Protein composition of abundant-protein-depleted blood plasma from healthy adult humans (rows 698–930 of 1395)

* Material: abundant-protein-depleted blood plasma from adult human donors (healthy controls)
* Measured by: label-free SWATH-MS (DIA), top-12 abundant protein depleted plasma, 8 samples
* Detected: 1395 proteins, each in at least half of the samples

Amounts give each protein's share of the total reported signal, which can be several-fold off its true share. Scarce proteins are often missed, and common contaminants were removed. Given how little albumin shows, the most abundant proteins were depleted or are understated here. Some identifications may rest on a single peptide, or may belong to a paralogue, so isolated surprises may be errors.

698. WFDC2 [Q14508]: 38 ppm
699. SPTLC1 [O15269]: 38 ppm
700. SAA1 [P0DJI8]: 38 ppm
701. CADM1 [Q9BY67]: 38 ppm
702. AQR [O60306]: 38 ppm
703. TPM4 [P67936]: 38 ppm
704. PLTP [P55058]: 38 ppm
705. NRP1 [O14786]: 38 ppm
706. DMGDH [Q9UI17]: 38 ppm
707. MGAM [O43451]: 38 ppm
708. CBR1 [P16152]: 38 ppm
709. FBP1 [P09467]: 37 ppm
710. EIF6 [P56537]: 37 ppm
711. RPL11 [P62913]: 37 ppm
712. LCN2 [P80188]: 37 ppm
713. GALNT2 [Q10471]: 37 ppm
714. NAXE [Q8NCW5]: 37 ppm
715. ARG1 [P05089]: 37 ppm
716. CENPF [P49454]: 37 ppm
717. TUBB [P07437]: 37 ppm
718. PECAM1 [P16284]: 36 ppm
719. PSMB5 [P28074]: 36 ppm
720. PLIN3 [O60664]: 36 ppm
721. ARPC1B [O15143]: 36 ppm
722. HNRNPAB [Q99729]: 36 ppm
723. CBS [P35520]: 36 ppm
724. PTK7 [Q13308]: 36 ppm
725. CAMSAP3 [Q9P1Y5]: 36 ppm
726. VPS4B [O75351]: 36 ppm
727. CSK [P41240]: 36 ppm
728. PSMB3 [P49720]: 36 ppm
729. PBDC1 [Q9BVG4]: 36 ppm
730. PTK2 [Q05397]: 36 ppm
731. G3BP1 [Q13283]: 36 ppm
732. NIF3L1 [Q9GZT8]: 36 ppm
733. CAMP [P49913]: 35 ppm
734. DEK [P35659]: 35 ppm
735. HNRNPC [P07910]: 35 ppm
736. ATP6V1A [P38606]: 35 ppm
737. IQGAP3 [Q86VI3]: 35 ppm
738. H1-5 [P16401]: 35 ppm
739. FDPS [P14324]: 34 ppm
740. AK3 [Q9UIJ7]: 34 ppm
741. COL5A1 [P20908]: 34 ppm
742. MYL6 [P60660]: 34 ppm
743. NPM1 [P06748]: 34 ppm
744. ENO1 [P06733]: 34 ppm
745. RB1 [P06400]: 34 ppm
746. YWHAQ [P27348]: 34 ppm
747. HNRNPA1 [P09651]: 34 ppm
748. ANP32A [P39687]: 34 ppm
749. SARNP [P82979]: 34 ppm
750. PAM [P19021]: 34 ppm
751. SPP2 [Q13103]: 34 ppm
752. VCAM1 [P19320]: 33 ppm
753. GATAD2B [Q8WXI9]: 33 ppm
754. MME [P08473]: 33 ppm
755. BIN2 [Q9UBW5]: 33 ppm
756. USP14 [P54578]: 33 ppm
757. IPO11 [Q9UI26]: 33 ppm
758. APEX1 [P27695]: 33 ppm
759. QDPR [P09417]: 33 ppm
760. MLPH [Q9BV36]: 33 ppm
761. STOM [P27105]: 33 ppm
762. MSLN [Q13421]: 33 ppm
763. UBA7 [P41226]: 33 ppm
764. PSMB4 [P28070]: 33 ppm
765. ATP6V1D [Q9Y5K8]: 33 ppm
766. HNRNPD [Q14103]: 33 ppm
767. DNPEP [Q9ULA0]: 33 ppm
768. FLT1 [P17948]: 33 ppm
769. STXBP1 [P61764]: 32 ppm
770. AP3B1 [O00203]: 32 ppm
771. CAMK1 [Q14012]: 32 ppm
772. LBP [P18428]: 32 ppm
773. PTPA [Q15257]: 32 ppm
774. COL15A1 [P39059]: 32 ppm
775. PLEK [P08567]: 32 ppm
776. YWHAH [Q04917]: 32 ppm
777. PSMA3 [P25788]: 32 ppm
778. CLIC4 [Q9Y696]: 32 ppm
779. NEDD8 [Q15843]: 32 ppm
780. CORO1C [Q9ULV4]: 32 ppm
781. RAD23B [P54727]: 32 ppm
782. SOD3 [P08294]: 31 ppm
783. HSDL2 [Q6YN16]: 31 ppm
784. PSMA4 [P25789]: 31 ppm
785. HSPA2 [P54652]: 31 ppm
786. CNPY2 [Q9Y2B0]: 31 ppm
787. IGKV3-11 [P04433]: 31 ppm
788. CYCS [P99999]: 31 ppm
789. PCK2 [Q16822]: 31 ppm
790. VPS29 [Q9UBQ0]: 31 ppm
791. PPP2R1A [P30153]: 31 ppm
792. PSAP [P07602]: 30 ppm
793. PDLIM5 [Q96HC4]: 30 ppm
794. PPP6C [O00743]: 30 ppm
795. ECHDC1 [Q9NTX5]: 30 ppm
796. HNRNPR [O43390]: 30 ppm
797. HK3 [P52790]: 30 ppm
798. ELANE [P08246]: 30 ppm
799. CST3 [P01034]: 30 ppm
800. TUBB6 [Q9BUF5]: 29 ppm
801. UBE2I [P63279]: 29 ppm
802. HSD17B10 [Q99714]: 29 ppm
803. EMILIN2 [Q9BXX0]: 29 ppm
804. PDCD6 [O75340]: 29 ppm
805. CSF1R [P07333]: 29 ppm
806. HNRNPK [P61978]: 29 ppm
807. RPSA [P08865]: 29 ppm
808. CLIC1 [O00299]: 29 ppm
809. PLOD1 [Q02809]: 29 ppm
810. POF1B [Q8WVV4]: 29 ppm
811. PSMB8 [P28062]: 29 ppm
812. ZC3H4 [Q9UPT8]: 29 ppm
813. AKR1A1 [P14550]: 29 ppm
814. GSTP1 [P09211]: 29 ppm
815. PNLIP [P16233]: 29 ppm
816. LRRFIP2 [Q9Y608]: 29 ppm
817. NOTCH2 [Q04721]: 28 ppm
818. TSN [Q15631]: 28 ppm
819. RPL10 [P27635]: 28 ppm
820. RPS12 [P25398]: 28 ppm
821. RPS7 [P62081]: 28 ppm
822. NUCB2 [P80303]: 28 ppm
823. PRXL2A [Q9BRX8]: 28 ppm
824. TXNDC17 [Q9BRA2]: 28 ppm
825. EIF4A1 [P60842]: 28 ppm
826. GMFG [O60234]: 27 ppm
827. DMD [P11532]: 27 ppm
828. RCN3 [Q96D15]: 27 ppm
829. LGALS1 [P09382]: 27 ppm
830. CNN2 [Q99439]: 27 ppm
831. SERPINB8 [P50452]: 27 ppm
832. SPON1 [Q9HCB6]: 27 ppm
833. FABP1 [P07148]: 27 ppm
834. UTP20 [O75691]: 27 ppm
835. PSMB6 [P28072]: 27 ppm
836. NAP1L4 [Q99733]: 27 ppm
837. NID2 [Q14112]: 26 ppm
838. BOLA2 [Q9H3K6]: 26 ppm
839. ADH5 [P11766]: 26 ppm
840. DCN [P07585]: 26 ppm
841. OTUB1 [Q96FW1]: 26 ppm
842. ACAA1 [P09110]: 26 ppm
843. THY1 [P04216]: 26 ppm
844. UQCRB [P14927]: 26 ppm
845. PNP [P00491]: 26 ppm
846. TUBA4A [P68366]: 26 ppm
847. CAPNS1 [P04632]: 26 ppm
848. IGF1 [P05019]: 26 ppm
849. RPS28 [P62857]: 26 ppm
850. TXNDC5 [Q8NBS9]: 25 ppm
851. FAM3C [Q92520]: 25 ppm
852. PROCR [Q9UNN8]: 25 ppm
853. HMGB1 [P09429]: 25 ppm
854. RPL7 [P18124]: 25 ppm
855. IL18 [Q14116]: 25 ppm
856. NOP58 [Q9Y2X3]: 25 ppm
857. PSME2 [Q9UL46]: 25 ppm
858. PVR [P15151]: 25 ppm
859. HEXA [P06865]: 25 ppm
860. YWHAZ [P63104]: 24 ppm
861. CHGB [P05060]: 24 ppm
862. NENF [Q9UMX5]: 24 ppm
863. RSU1 [Q15404]: 24 ppm
864. MAPK3 [P27361]: 24 ppm
865. NCAM2 [O15394]: 24 ppm
866. RPS3A [P61247]: 24 ppm
867. C1QB [P02746]: 24 ppm
868. PSMB2 [P49721]: 24 ppm
869. RPL10A [P62906]: 24 ppm
870. GULP1 [Q9UBP9]: 24 ppm
871. RPS8 [P62241]: 24 ppm
872. COX5A [P20674]: 24 ppm
873. HMGB3 [O15347]: 24 ppm
874. SH3BGRL3 [Q9H299]: 24 ppm
875. THOP1 [P52888]: 24 ppm
876. AXL [P30530]: 24 ppm
877. PXDN [Q92626]: 24 ppm
878. TXNL1 [O43396]: 23 ppm
879. SDE2 [Q6IQ49]: 23 ppm
880. ERP44 [Q9BS26]: 23 ppm
881. FABP5 [Q01469]: 23 ppm
882. SUCLG1 [P53597]: 23 ppm
883. ADD1 [P35611]: 23 ppm
884. GNB1 [P62873]: 23 ppm
885. S100A10 [P60903]: 23 ppm
886. PKLR [P30613]: 23 ppm
887. PF4 [P02776]: 23 ppm
888. GRAMD1A [Q96CP6]: 23 ppm
889. SORD [Q00796]: 23 ppm
890. PGAM1 [P18669]: 23 ppm
891. CDH5 [P33151]: 23 ppm
892. PSMA7 [O14818]: 22 ppm
893. CLTB [P09497]: 22 ppm
894. FTL [P02792]: 22 ppm
895. S100A6 [P06703]: 22 ppm
896. TUBA1C [Q9BQE3]: 22 ppm
897. FHL1 [Q13642]: 22 ppm
898. APOL2 [Q9BQE5]: 22 ppm
899. H4C1 [P62805]: 22 ppm
900. MMRN1 [Q13201]: 22 ppm
901. PPM1F [P49593]: 22 ppm
902. MYO5A [Q9Y4I1]: 22 ppm
903. GFAP [P14136]: 22 ppm
904. ACP1 [P24666]: 22 ppm
905. BPGM [P07738]: 22 ppm
906. ZNF318 [Q5VUA4]: 22 ppm
907. GUSB [P08236]: 22 ppm
908. APLP2 [Q06481]: 22 ppm
909. IGHA2 [P01877]: 22 ppm
910. FBL [P22087]: 21 ppm
911. TPM2 [P07951]: 21 ppm
912. PLIN1 [O60240]: 21 ppm
913. SIAE [Q9HAT2]: 21 ppm
914. ARPC5 [O15511]: 21 ppm
915. GATM [P50440]: 21 ppm
916. TBCA [O75347]: 21 ppm
917. HNRNPH1 [P31943]: 21 ppm
918. UBE2N [P61088]: 21 ppm
919. IGLV3-25 [P01717]: 21 ppm
920. RPL30 [P62888]: 21 ppm
921. CTSH [P09668]: 21 ppm
922. GALNT1 [Q10472]: 21 ppm
923. PTPRG [P23470]: 21 ppm
924. EEF1A1 [P68104]: 21 ppm
925. RAN [P62826]: 21 ppm
926. DCXR [Q7Z4W1]: 21 ppm
927. RPL12 [P30050]: 21 ppm
928. IL1RAP [Q9NPH3]: 21 ppm
929. AKR7A2 [O43488]: 21 ppm
930. SPARC [P09486]: 21 ppm